== Pseudomonas putida PP_5303 (Endoribonuclease) ==

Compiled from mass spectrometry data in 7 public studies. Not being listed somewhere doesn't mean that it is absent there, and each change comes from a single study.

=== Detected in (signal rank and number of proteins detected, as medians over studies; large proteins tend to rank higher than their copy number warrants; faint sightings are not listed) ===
* cultured cells	rank 260 of 1800 (7 studies, 160 to 450)

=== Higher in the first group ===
* Pseudomonas putida KT2440 carrying an empty vector; 1 g/L isoprenol vs no isoprenol: 2.9x (n=4)
* Pseudomonas putida KT2440 isoprenol-producing CRISPRi strains; CRISPRi of PP_0813, PP_0814, PP_1769 vs control strain: 1.6x (n=3)

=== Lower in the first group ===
* Pseudomonas putida KT2440 engineered strain 2595; 48 h vs 8 h in deepwell plates: 9.1x (n=3)
* genome-reduced Pseudomonas putida KT2440 SEM1.4 cells grown on acetate minimal medium; acetate-evolved clone vs parental strain, both grown in 100 mM acetate: 4x (n=4)
* genome-reduced Pseudomonas putida KT2440 SEM1.4 cells grown on acetate minimal medium; gacA E197K and fabB L77P double mutant vs parental strain, both grown in 100 mM acetate: 3.2x (n=4)